## PC O-16:0_15:0

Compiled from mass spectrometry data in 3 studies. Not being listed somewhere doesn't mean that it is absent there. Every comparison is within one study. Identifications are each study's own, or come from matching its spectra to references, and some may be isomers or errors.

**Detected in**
HEK293 cells (Homo sapiens)  1 study
MIA PaCa-2 cells (Homo sapiens)  1 study
bone marrow myeloid cells (Mus musculus)  1 study